## Toxoplasma gondii Transmembrane protein (TGGT1_203600)

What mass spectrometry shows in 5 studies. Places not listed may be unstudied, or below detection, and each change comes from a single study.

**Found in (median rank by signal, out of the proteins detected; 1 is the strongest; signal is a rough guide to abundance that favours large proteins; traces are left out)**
tachyzoites  rank 1200 of 4800 (2 studies, 1200 to 1300)
cultured cells  rank 940 of 2600 (1 study)

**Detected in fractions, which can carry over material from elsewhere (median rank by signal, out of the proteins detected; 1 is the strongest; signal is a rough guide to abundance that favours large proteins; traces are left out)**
tachyzoites, vesicle-depleted supernatant  rank 120 of 510 (1 study)
tachyzoites, secreted proteins  rank 150 of 610 (1 study)

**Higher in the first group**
Toxoplasma gondii infection vs uninfected, in cultured human cells: quantified only in infected (n=6)